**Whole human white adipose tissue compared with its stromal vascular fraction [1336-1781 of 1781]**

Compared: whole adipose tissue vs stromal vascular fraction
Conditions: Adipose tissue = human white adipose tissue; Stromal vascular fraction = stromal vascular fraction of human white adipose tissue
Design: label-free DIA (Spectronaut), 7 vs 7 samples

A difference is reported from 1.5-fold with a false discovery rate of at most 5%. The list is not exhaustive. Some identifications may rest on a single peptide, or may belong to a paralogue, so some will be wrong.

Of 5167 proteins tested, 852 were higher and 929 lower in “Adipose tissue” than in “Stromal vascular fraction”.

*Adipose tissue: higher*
gene name,description,fold
AGPAT2,1-acyl-sn-glycerol-3-phosphate acyltransferase beta,1.7×
CMBL,Carboxymethylenebutenolidase homolog,1.7×
FMC1,Protein FMC1 homolog,1.7×
SMIM12,Small integral membrane protein 12,1.7×
RAD23A,UV excision repair protein RAD23 homolog A,1.7×
VWA8,von Willebrand factor A domain-containing protein 8,1.7×
DYM,Dymeclin,1.7×
FAHD2A,"Oxaloacetate tautomerase FAHD2A, mitochondrial",1.7×
ABHD14B,Putative protein-lysine deacylase ABHD14B,1.7×
RILP,Rab-interacting lysosomal protein,1.7×
YME1L1,ATP-dependent zinc metalloprotease YME1L1,1.7×
FAM114A2,Protein FAM114A2,1.7×
TECR,Very-long-chain enoyl-CoA reductase,1.7×
LYPLAL1,Lysophospholipase-like protein 1,1.7×
PRKCD,Protein kinase C delta type,1.7×
BORCS5,BLOC-1-related complex subunit 5,1.7×
PPP3CB,Serine/threonine-protein phosphatase 2B catalytic subunit beta isoform,1.7×
PPP1R14A,Protein phosphatase 1 regulatory subunit 14A,1.7×
NIT2,Omega-amidase NIT2,1.7×
STAT5A,Signal transducer and activator of transcription 5A,1.7×
EFR3A,Protein EFR3 homolog A,1.7×
PPP1R14B,Protein phosphatase 1 regulatory subunit 14B,1.7×
HSPB1,Heat shock protein beta-1,1.7×
PNKD,Probable thioesterase PNKD,1.7×
LHPP,Phospholysine phosphohistidine inorganic pyrophosphate phosphatase,1.7×
SZRD1,SUZ RNA-binding domain-containing,1.7×
URI1,Unconventional prefoldin RPB5 interactor 1,1.7×
PRRC2A,Protein PRRC2A,1.7×
ATIC,Bifunctional purine biosynthesis protein ATIC,1.7×
IER3IP1,Immediate early response 3-interacting protein 1,1.7×
REEP6,Receptor expression-enhancing protein 6,1.7×
PCOLCE2,Procollagen C-endopeptidase enhancer 2,1.7×
MPC1,Mitochondrial pyruvate carrier 1,1.7×
PSPH,Phosphoserine phosphatase,1.7×
DDAH2,Putative hydrolase DDAH2,1.7×
ACAA1,"3-ketoacyl-CoA thiolase, peroxisomal",1.7×
MSRB2,"Methionine-R-sulfoxide reductase B2, mitochondrial",1.7×
COL12A1,Collagen alpha-1(XII) chain,1.7×
RFTN1,Raftlin,1.7×
PRXL2A,Peroxiredoxin-like 2A,1.7×
SOD1,Superoxide dismutase [Cu-Zn],1.7×
HEBP1,Heme-binding protein 1,1.7×
PLXNA4,Plexin-A4,1.7×
DFFA,DNA fragmentation factor subunit alpha,1.7×
LPL,Lipoprotein lipase,1.7×
CRADD,Death domain-containing protein CRADD,1.7×
PFDN6,Prefoldin subunit 6,1.7×
SPTAN1,"Isoform of Q13813, Spectrin alpha chain, non-erythrocytic 1",1.7×
UBL4A,Ubiquitin-like protein 4A,1.7×
TBC1D13,TBC1 domain family member 13,1.7×
NDRG2,Protein NDRG2,1.7×
CDC16,Cell division cycle protein 16 homolog,1.7×
ZAP70,Tyrosine-protein kinase ZAP-70,1.7×
PLXNA2,Plexin-A2,1.7×
NUDCD2,NudC domain-containing protein 2,1.7×
ARPC1A,Actin-related protein 2/3 complex subunit 1A,1.7×
MECR,"Enoyl-[acyl-carrier-protein] reductase, mitochondrial",1.7×
CACNA2D1,Voltage-dependent calcium channel subunit alpha-2/delta-1,1.7×
LETM1,Mitochondrial proton/calcium exchanger protein,1.7×
ARMT1,Damage-control phosphatase ARMT1,1.7×
EML2,Echinoderm microtubule-associated protein-like 2,1.7×
PEX5,Peroxisomal targeting signal 1 receptor,1.7×
MAOB,Amine oxidase [flavin-containing] B,1.7×
PCBD2,Pterin-4-alpha-carbinolamine dehydratase 2,1.7×
MCCC1,"Methylcrotonoyl-CoA carboxylase subunit alpha, mitochondrial",1.7×
CZIB,CXXC motif containing zinc binding protein,1.7×
ECH1,"Delta(3,5)-Delta(2,4)-dienoyl-CoA isomerase, mitochondrial",1.7×
GLIPR2,Golgi-associated plant pathogenesis-related protein 1,1.7×
OLA1,Obg-like ATPase 1,1.6×
MTCH2,Mitochondrial carrier homolog 2,1.6×
NDUFS4,"NADH dehydrogenase [ubiquinone] iron-sulfur protein 4, mitochondrial",1.6×
RMND1,Required for meiotic nuclear division protein 1 homolog,1.6×
KALRN,Kalirin,1.6×
TSC22D2,TSC22 domain family protein 2,1.6×
OXSM,"3-oxoacyl-[acyl-carrier-protein] synthase, mitochondrial",1.6×
BPNT2,"Golgi-resident adenosine 3',5'-bisphosphate 3'-phosphatase",1.6×
NEXN,Nexilin,1.6×
ACSF2,"Medium-chain acyl-CoA ligase ACSF2, mitochondrial",1.6×
RASA1,Ras GTPase-activating protein 1,1.6×
LAMA3,Laminin subunit alpha-3,1.6×
NOTCH2,Neurogenic locus notch homolog protein 2,1.6×
UBXN1,UBX domain-containing protein 1,1.6×
DLAT,"Dihydrolipoyllysine-residue acetyltransferase component of pyruvate dehydrogenase complex, mitochondrial",1.6×
SLC25A1,"Tricarboxylate transport protein, mitochondrial",1.6×
KANK2,KN motif and ankyrin repeat domain-containing protein 2,1.6×
BLTP3A,Bridge-like lipid transfer protein family member 3A,1.6×
DLG1,Disks large homolog 1,1.6×
MRPL50,Large ribosomal subunit protein mL50,1.6×
COL6A3,Collagen alpha-3(VI) chain,1.6×
SCFD1,Sec1 family domain-containing protein 1,1.6×
JCHAIN,Immunoglobulin J chain,1.6×
MOCS2,Molybdopterin synthase catalytic subunit,1.6×
FAM234A,Protein FAM234A,1.6×
EIF4G1,Eukaryotic translation initiation factor 4 gamma 1,1.6×
ABCD1,ATP-binding cassette sub-family D member 1,1.6×
LTBP1,Latent-transforming growth factor beta-binding protein 1,1.6×
SCO1,"Protein SCO1 homolog, mitochondrial",1.6×
TPD52L2,Tumor protein D54,1.6×
ETFB,Electron transfer flavoprotein subunit beta,1.6×
PTER,N-acetyltaurine hydrolase,1.6×
NEK7,Serine/threonine-protein kinase Nek7,1.6×
AOX1,Aldehyde oxidase,1.6×
ADI1,Acireductone dioxygenase,1.6×
DYNC1LI2,Cytoplasmic dynein 1 light intermediate chain 2,1.6×
ATG101,Autophagy-related protein 101,1.6×
FADS3,Fatty acid desaturase 3,1.6×
MAGED2,Melanoma-associated antigen D2,1.6×
PPM1A,Protein phosphatase 1A,1.6×
BIN1,Myc box-dependent-interacting protein 1,1.6×
ECSIT,"Evolutionarily conserved signaling intermediate in Toll pathway, mitochondrial",1.6×
UBQLN2,Ubiquilin-2,1.6×
LETMD1,LETM1 domain-containing protein 1,1.6×
ANTXR2,Anthrax toxin receptor 2,1.6×
DERL2,Derlin-2,1.6×
ASPA,Aspartoacylase,1.6×
PYM1,Partner of Y14 and mago,1.6×
MRPL55,Large ribosomal subunit protein mL55,1.6×
MIEN1,Migration and invasion enhancer 1,1.6×
WWOX,WW domain-containing oxidoreductase,1.6×
ACAA2,"3-ketoacyl-CoA thiolase, mitochondrial",1.6×
SERPINB6,Serpin B6,1.6×
SRA1,Steroid receptor RNA activator 1,1.6×
PPP1R12C,Protein phosphatase 1 regulatory subunit 12C,1.6×
VAPA,Vesicle-associated membrane protein-associated protein A,1.6×
SYNJ2BP-COX16,"SYNJ2BP-COX16 readthrough, Cytochrome c oxidase assembly protein COX16 homolog, mitochondrial",1.6×
NME2,Nucleoside diphosphate kinase B,1.6×
MID1,E3 ubiquitin-protein ligase Midline-1,1.6×
DNAJA2,DnaJ homolog subfamily A member 2,1.6×
NDUFAF2,NADH dehydrogenase [ubiquinone] 1 alpha subcomplex assembly factor 2,1.6×
MSRA,Mitochondrial peptide methionine sulfoxide reductase,1.6×
STK39,STE20/SPS1-related proline-alanine-rich protein kinase,1.6×
S100A10,Protein S100-A10,1.6×
BTF3L4,Transcription factor BTF3 homolog 4,1.6×
PRKAR2A,cAMP-dependent protein kinase type II-alpha regulatory subunit,1.6×
AHNAK,Neuroblast differentiation-associated protein AHNAK,1.6×
MPC2,Mitochondrial pyruvate carrier 2,1.6×
GALT,Galactose-1-phosphate uridylyltransferase,1.6×
CHMP7,Charged multivesicular body protein 7,1.6×
ALYREF,THO complex subunit 4,1.6×
CLYBL,"Citramalyl-CoA lyase, mitochondrial",1.6×
SESTD1,SEC14 domain and spectrin repeat-containing protein 1,1.6×
ARPIN,Arpin,1.6×
RAB2A,Ras-related protein Rab-2A,1.6×
LNPK,Endoplasmic reticulum junction formation protein lunapark,1.6×
ARMC10,Armadillo repeat-containing protein 10,1.6×
PTP4A2,Protein tyrosine phosphatase type IVA 2,1.6×
OSBPL1A,Oxysterol-binding protein-related protein 1,1.6×
ENSG00000111780,"Glutamyl-tRNA(Gln) amidotransferase subunit C, mitochondrial",1.6×
SHC1,SHC-transforming protein 1,1.6×
NTPCR,Cancer-related nucleoside-triphosphatase,1.6×
GSS,Glutathione synthetase,1.5×
ATP5F1D,"ATP synthase F(1) complex subunit delta, mitochondrial",1.5×
LAMTOR5,Ragulator complex protein LAMTOR5,1.5×
NIT1,Deaminated glutathione amidase,1.5×
ITSN1,Intersectin-1,1.5×
YIPF4,Protein YIPF4,1.5×
ISCA2,"Iron-sulfur cluster assembly 2 homolog, mitochondrial",1.5×
GGCT,Gamma-glutamylcyclotransferase,1.5×
ACOT13,Acyl-coenzyme A thioesterase 13,1.5×
TFG,"Isoform of Q92734, Protein TFG",1.5×
APOC3,Apolipoprotein C-III,1.5×
YIPF5,Protein YIPF5,1.5×
ARHGEF17,Rho guanine nucleotide exchange factor 17,1.5×
PDCD5,Programmed cell death protein 5,1.5×
BORCS6,BLOC-1-related complex subunit 6,1.5×
SKIC2,Superkiller complex protein 2,1.5×
SUMF1,Formylglycine-generating enzyme,1.5×
CORO2B,Coronin-2B,1.5×
STEAP2,Metalloreductase STEAP2,1.5×
ACADS,"Short-chain specific acyl-CoA dehydrogenase, mitochondrial",1.5×
APOE,Apolipoprotein E,1.5×
F3,Tissue factor,1.5×
ECHDC2,"Enoyl-CoA hydratase domain-containing protein 2, mitochondrial",1.5×
NCOA7,Nuclear receptor coactivator 7,1.5×
NMT2,Glycylpeptide N-tetradecanoyltransferase 2,1.5×
NPLOC4,Nuclear protein localization protein 4 homolog,1.5×
GNB1,Guanine nucleotide-binding protein G(I)/G(S)/G(T) subunit beta-1,1.5×
TSPAN3,Tetraspanin-3,1.5×
NFU1,"NFU1 iron-sulfur cluster scaffold homolog, mitochondrial",1.5×
ZPR1,Zinc finger protein ZPR1,1.5×
ITGB1,Integrin beta-1,1.5×
AKR7A2,Aflatoxin B1 aldehyde reductase member 2,1.5×
HLA-F,"HLA class I histocompatibility antigen, alpha chain F",1.5×
VPS13C,Intermembrane lipid transfer protein VPS13C,1.5×
DYNLL1,"Dynein light chain 1, cytoplasmic",1.5×
VPS26A,Vacuolar protein sorting-associated protein 26A,1.5×
TST,Thiosulfate sulfurtransferase,1.5×
CYB5R3,NADH-cytochrome b5 reductase 3,1.5×
SLC38A10,Solute carrier family 38 member 10,1.5×
CNRIP1,CB1 cannabinoid receptor-interacting protein 1,1.5×
PPIC,Peptidyl-prolyl cis-trans isomerase C,1.5×
TOR1AIP2,Torsin-1A-interacting protein 2,1.5×
COX7C,"Cytochrome c oxidase subunit 7C, mitochondrial",1.5×
TPM2,Tropomyosin beta chain,1.5×
PSMD11,26S proteasome non-ATPase regulatory subunit 11,1.5×
FXYD1,Phospholemman,1.5×
LRRC57,Leucine-rich repeat-containing protein 57,1.5×
MRPS14,Small ribosomal subunit protein uS14m,1.5×
GCDH,"Glutaryl-CoA dehydrogenase, mitochondrial",1.5×

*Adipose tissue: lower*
symbol,protein name,fold
TXNDC12,Thioredoxin domain-containing protein 12,1.7×
TAOK3,Serine/threonine-protein kinase TAO3,1.7×
HNRNPA3,Heterogeneous nuclear ribonucleoprotein A3,1.7×
CNOT1,CCR4-NOT transcription complex subunit 1,1.7×
DNAJC10,DnaJ homolog subfamily C member 10,1.7×
TRAM1,Translocating chain-associated membrane protein 1,1.7×
MYO1D,Unconventional myosin-Id,1.7×
RBM12,RNA-binding protein 12,1.7×
DNASE2,Deoxyribonuclease-2-alpha,1.7×
TARBP1,tRNA (guanosine(18)-2'-O)-methyltransferase TARBP1,1.7×
RBM10,RNA-binding protein 10,1.7×
HVCN1,Voltage-gated hydrogen channel 1,1.7×
MARK2,Serine/threonine-protein kinase MARK2,1.7×
QRICH1,Transcriptional regulator QRICH1,1.7×
RIOX2,Ribosomal oxygenase 2,1.7×
SNU13,"Isoform of P55769, Ribonucloprotein",1.7×
CUTC,Copper homeostasis protein cutC homolog,1.7×
ACTL6A,Actin-like protein 6A,1.7×
SRSF1,Serine/arginine-rich splicing factor 1,1.7×
CLIP2,CAP-Gly domain-containing linker protein 2,1.7×
CLIC1,Chloride intracellular channel protein 1,1.7×
CPSF1,Cleavage and polyadenylation specificity factor subunit 1,1.7×
CTSZ,Cathepsin Z,1.7×
GNB4,Guanine nucleotide-binding protein subunit beta-4,1.7×
SNW1,SNW domain-containing protein 1,1.7×
SNRPD2,Small nuclear ribonucleoprotein Sm D2,1.7×
CDIPT,CDP-diacylglycerol--inositol 3-phosphatidyltransferase,1.7×
HSPA12B,Heat shock 70 kDa protein 12B,1.7×
CDC42,Cell division control protein 42 homolog,1.7×
SCAF8,SR-related and CTD-associated factor 8,1.7×
RAD50,DNA repair protein RAD50,1.7×
STOM,Stomatin,1.7×
ENPP4,Bis(5'-adenosyl)-triphosphatase ENPP4,1.7×
CYBC1,Cytochrome b-245 chaperone 1,1.7×
TICAM2/TMED7,TIR domain-containing adapter molecule 2,1.7×
ANP32A,Acidic leucine-rich nuclear phosphoprotein 32 family member A,1.7×
MANF,Mesencephalic astrocyte-derived neurotrophic factor,1.7×
CYP4X1,Cytochrome P450 4X1,1.7×
MRC2,C-type mannose receptor 2,1.7×
SRSF5,Serine/arginine-rich splicing factor 5,1.7×
STMN1,Stathmin,1.7×
AQP1,Aquaporin-1,1.7×
CHD4,"Isoform of Q14839, DNA helicase",1.7×
NFIX,Nuclear factor 1 X-type,1.7×
TRIM28,Transcription intermediary factor 1-beta,1.7×
OAS3,2'-5'-oligoadenylate synthase 3,1.7×
COMMD2,COMM domain-containing protein 2,1.7×
JAM2,Junctional adhesion molecule B,1.7×
STK25,Serine/threonine-protein kinase 25,1.7×
LMNB2,Lamin-B2,1.7×
ICAM1,Intercellular adhesion molecule 1,1.7×
H2BC11/H2BC17/H2BC3/…,Histone H2B type 1-J,1.7×
RNF31,E3 ubiquitin-protein ligase RNF31,1.7×
SIAE,Sialate O-acetylesterase,1.7×
ILF3,Interleukin enhancer-binding factor 3,1.7×
GNL1,Guanine nucleotide-binding protein-like 1,1.7×
ATP1A1,Sodium/potassium-transporting ATPase subunit alpha-1,1.7×
RACK1,Small ribosomal subunit protein RACK1,1.7×
RDH11,Retinol dehydrogenase 11,1.7×
WDR82,WD repeat-containing protein 82,1.7×
PNN,Pinin,1.7×
RASIP1,Ras-interacting protein 1,1.7×
JUP,Junction plakoglobin,1.7×
EXOSC6,Exosome complex component MTR3,1.7×
CRELD2,Protein disulfide isomerase CRELD2,1.7×
ACTBL2,Beta-actin-like protein 2,1.7×
NR3C1,Glucocorticoid receptor,1.7×
DHRS7,Dehydrogenase/reductase SDR family member 7,1.7×
RBM6,RNA-binding protein 6,1.7×
CBX5,Chromobox protein homolog 5,1.7×
HLA-E,"HLA class I histocompatibility antigen, alpha chain E",1.7×
TRIM65,E3 ubiquitin-protein ligase TRIM65,1.7×
ATP6V0A1,V-type proton ATPase 116 kDa subunit a 1,1.7×
NFIC,Nuclear factor 1 C-type,1.7×
SLC27A3,Long-chain fatty acid transport protein 3,1.7×
ZNF207,BUB3-interacting and GLEBS motif-containing protein ZNF207,1.7×
RING1,E3 ubiquitin-protein ligase RING1,1.7×
KHDRBS1,"KH domain-containing, RNA-binding, signal transduction-associated protein 1",1.7×
DDX17,Probable ATP-dependent RNA helicase DDX17,1.7×
TMED10,Transmembrane emp24 domain-containing protein 10,1.7×
ITGA5,Integrin alpha-5,1.7×
NCKAP1L,Nck-associated protein 1-like,1.7×
HNRNPL,Heterogeneous nuclear ribonucleoprotein L,1.7×
ADD3,Gamma-adducin,1.7×
TAP1,Antigen peptide transporter 1,1.7×
LIG4,DNA ligase 4,1.7×
WDR1,WD repeat-containing protein 1,1.7×
SPG21,Maspardin,1.7×
TCOF1,Treacle protein,1.7×
TMEM50A,Transmembrane protein 50A,1.7×
COLEC12,Collectin-12,1.6×
MTMR3,"Phosphatidylinositol-3,5-bisphosphate 3-phosphatase MTMR3",1.6×
H1-5,Histone H1.5,1.6×
SLC25A6,ADP/ATP translocase 3,1.6×
DYRK1A,Dual specificity tyrosine-phosphorylation-regulated kinase 1A,1.6×
TMED2,Transmembrane emp24 domain-containing protein 2,1.6×
CSTF1,Cleavage stimulation factor subunit 1,1.6×
PLEKHF2,Pleckstrin homology domain-containing family F member 2,1.6×
APPL2,DCC-interacting protein 13-beta,1.6×
POLR2L,"DNA-directed RNA polymerases I, II, and III subunit RPABC5",1.6×
DNAJC13,DnaJ homolog subfamily C member 13,1.6×
MYH9,Myosin-9,1.6×
SSB,Lupus La protein,1.6×
MATR3,Matrin-3,1.6×
IQGAP1,Ras GTPase-activating-like protein IQGAP1,1.6×
B2M,Beta-2-microglobulin,1.6×
ELAPOR2,Endosome/lysosome-associated apoptosis and autophagy regulator family member 2,1.6×
SFPQ,"Splicing factor, proline- and glutamine-rich",1.6×
GIT1,ARF GTPase-activating protein GIT1,1.6×
TUT7,Terminal uridylyltransferase 7,1.6×
ATG7,Ubiquitin-like modifier-activating enzyme ATG7,1.6×
TMED9,Transmembrane emp24 domain-containing protein 9,1.6×
GTPBP3,"5-taurinomethyluridine-[tRNA] synthase subunit GTPB3, mitochondrial",1.6×
RPL21,Large ribosomal subunit protein eL21,1.6×
RALBP1,RalA-binding protein 1,1.6×
LAMP2,Lysosome-associated membrane glycoprotein 2,1.6×
KCTD12,BTB/POZ domain-containing protein KCTD12,1.6×
PRPF19,Pre-mRNA-processing factor 19,1.6×
MECP2,Methyl-CpG-binding protein 2,1.6×
PRPF4,U4/U6 small nuclear ribonucleoprotein Prp4,1.6×
TP53BP1,TP53-binding protein 1,1.6×
VCAM1,Vascular cell adhesion protein 1,1.6×
TBC1D2B,TBC1 domain family member 2B,1.6×
BLOC1S5,Biogenesis of lysosome-related organelles complex 1 subunit 5,1.6×
RPS6KA3,Ribosomal protein S6 kinase alpha-3,1.6×
HNRNPM,Heterogeneous nuclear ribonucleoprotein M,1.6×
RPS23,Small ribosomal subunit protein uS12,1.6×
DIP2A,Disco-interacting protein 2 homolog A,1.6×
STAT6,Signal transducer and activator of transcription 6,1.6×
CTNNBL1,Beta-catenin-like protein 1,1.6×
GMIP,GEM-interacting protein,1.6×
CCAR1,Cell division cycle and apoptosis regulator protein 1,1.6×
ATP6AP1,V-type proton ATPase subunit S1,1.6×
TMPO,"Lamina-associated polypeptide 2, isoforms beta/gamma",1.6×
ADARB1,Double-stranded RNA-specific editase 1,1.6×
FUCA1,Tissue alpha-L-fucosidase,1.6×
HNRNPH1,Heterogeneous nuclear ribonucleoprotein H,1.6×
DNM2,Dynamin-2,1.6×
ARPC3,Actin-related protein 2/3 complex subunit 3,1.6×
VPS8,Vacuolar protein sorting-associated protein 8 homolog,1.6×
HDGFL2,Hepatoma-derived growth factor-related protein 2,1.6×
RPL15,Large ribosomal subunit protein eL15,1.6×
FKBP9,Peptidyl-prolyl cis-trans isomerase FKBP9,1.6×
LRRC8C,Volume-regulated anion channel subunit LRRC8C,1.6×
CTBP1,C-terminal-binding protein 1,1.6×
NUP85,Nuclear pore complex protein Nup85,1.6×
RABAC1,Prenylated Rab acceptor protein 1,1.6×
RPS27L,Ribosomal protein eS27-like,1.6×
GALK1,Galactokinase,1.6×
SAFB,Scaffold attachment factor B1,1.6×
PLVAP,Plasmalemma vesicle-associated protein,1.6×
FAM98B,Protein FAM98B,1.6×
CEP170,Centrosomal protein of 170 kDa,1.6×
CTSA,Lysosomal protective protein,1.6×
RPL10,Large ribosomal subunit protein uL16,1.6×
NPC1,NPC intracellular cholesterol transporter 1,1.6×
SYNE1,Nesprin-1,1.6×
ACBD3,Golgi resident protein GCP60,1.6×
A2M,Alpha-2-macroglobulin,1.6×
RIGI,Antiviral innate immune response receptor RIG-I,1.6×
BZW1,eIF5-mimic protein 2,1.6×
PUF60,Poly(U)-binding-splicing factor PUF60,1.6×
ERG28,Ergosterol biosynthetic protein 28 homolog,1.6×
CASP1,Caspase-1,1.6×
GYG1,Glycogenin-1,1.6×
PKM,Pyruvate kinase PKM,1.6×
BDH2,Dehydrogenase/reductase SDR family member 6,1.6×
SMARCA1,SWI/SNF-related matrix-associated actin-dependent regulator of chromatin subfamily A member 1,1.6×
MAN1A1,"Mannosyl-oligosaccharide 1,2-alpha-mannosidase IA",1.6×
TRA2A,Transformer-2 protein homolog alpha,1.6×
AIF1L,Allograft inflammatory factor 1-like,1.6×
SYNE3,Nesprin-3,1.6×
AUP1,Lipid droplet-regulating VLDL assembly factor AUP1,1.6×
SCRN1,Secernin-1,1.6×
RANBP3,Ran-binding protein 3,1.6×
POLR2I,DNA-directed RNA polymerase II subunit RPB9,1.6×
PGM5,Phosphoglucomutase-like protein 5,1.6×
NAMPT,Nicotinamide phosphoribosyltransferase,1.6×
DPAGT1,UDP-N-acetylglucosamine--dolichyl-phosphate N-acetylglucosaminephosphotransferase,1.6×
RPS3A,Small ribosomal subunit protein eS1,1.6×
MRRF,"Ribosome-recycling factor, mitochondrial",1.6×
ELAVL1,ELAV-like protein 1,1.6×
CPQ,Carboxypeptidase Q,1.6×
SF3A1,Splicing factor 3A subunit 1,1.6×
CD276,CD276 antigen,1.6×
GAA,Lysosomal alpha-glucosidase,1.6×
ATP11B,Phospholipid-transporting ATPase IF,1.6×
TMEM30A,Cell cycle control protein 50A,1.6×
PTBP1,Polypyrimidine tract-binding protein 1,1.6×
GSN,Gelsolin,1.6×
PNPLA6,Patatin-like phospholipase domain-containing protein 6,1.6×
AP2A1,AP-2 complex subunit alpha-1,1.6×
VMP1,Vacuole membrane protein 1,1.6×
BRK1,Protein BRICK1,1.6×
THRAP3,Thyroid hormone receptor-associated protein 3,1.6×
RPS15A,Small ribosomal subunit protein uS8,1.6×
PLSCR4,Phospholipid scramblase 4,1.6×
PSME3,Proteasome activator complex subunit 3,1.5×
IP6K1,Inositol hexakisphosphate kinase 1,1.5×
CTNNB1,Catenin beta-1,1.5×
AMPD2,AMP deaminase 2,1.5×
PODXL,Podocalyxin,1.5×
RPS27,Small ribosomal subunit protein eS27,1.5×
PTPRJ,Receptor-type tyrosine-protein phosphatase eta,1.5×
VPS35L,VPS35 endosomal protein-sorting factor-like,1.5×
LUC7L,Putative RNA-binding protein Luc7-like 1,1.5×
EIF3E,Eukaryotic translation initiation factor 3 subunit E,1.5×
RALGAPB,Ral GTPase-activating protein subunit beta,1.5×
ANKFY1,Rabankyrin-5,1.5×
PBDC1,Protein PBDC1,1.5×
PPIB,Peptidyl-prolyl cis-trans isomerase B,1.5×
RUVBL2,RuvB-like 2,1.5×
EML1,Echinoderm microtubule-associated protein-like 1,1.5×
UGDH,UDP-glucose 6-dehydrogenase,1.5×
FLNB,Filamin-B,1.5×
HM13,Signal peptide peptidase,1.5×
SEPHS2,"Selenide, water dikinase 2",1.5×
SUMO3,Small ubiquitin-related modifier 3,1.5×
ANK2,"Isoform of Q01484, Ankyrin-2",1.5×
DNAJC19,Mitochondrial import inner membrane translocase subunit TIM14,1.5×
PSME1,Proteasome activator complex subunit 1,1.5×
HDGF,Hepatoma-derived growth factor,1.5×
RPL28,Large ribosomal subunit protein eL28,1.5×
ACIN1,Apoptotic chromatin condensation inducer in the nucleus,1.5×
FCGR2B,Low affinity immunoglobulin gamma Fc region receptor II-b,1.5×
ESRRB,Steroid hormone receptor ERR2,1.5×
ATP6V1B2,"V-type proton ATPase subunit B, brain isoform",1.5×
ADAM10,Disintegrin and metalloproteinase domain-containing protein 10,1.5×
ARHGEF10,Rho guanine nucleotide exchange factor 10,1.5×
LSM4,U6 snRNA-associated Sm-like protein LSm4,1.5×
MOGS,Mannosyl-oligosaccharide glucosidase,1.5×
PPP3CA,Protein phosphatase 3 catalytic subunit alpha,1.5×
PRCP,Lysosomal Pro-X carboxypeptidase,1.5×
GMPS,GMP synthase [glutamine-hydrolyzing],1.5×
REEP5,Receptor expression-enhancing protein 5,1.5×
SIPA1,Signal-induced proliferation-associated protein 1,1.5×
SLC25A24,Mitochondrial adenyl nucleotide antiporter SLC25A24,1.5×
SEC11A,Signal peptidase complex catalytic subunit SEC11A,1.5×
HSP90B1,Endoplasmin,1.5×
RPLP0,Large ribosomal subunit protein uL10,1.5×
AP2B1,AP-2 complex subunit beta,1.5×
NT5C2,Cytosolic purine 5'-nucleotidase,1.5×
RTN4RL2,"Isoform of Q86UN3, Reticulon 4 receptor-like 2, isoform CRA_a",1.5×
CAMK2D,Calcium/calmodulin-dependent protein kinase type II subunit delta,1.5×
BCS1L,Mitochondrial chaperone BCS1,1.5×
YARS1,"Tyrosine--tRNA ligase, cytoplasmic",1.5×
CDK11B,Cyclin-dependent kinase 11B,1.5×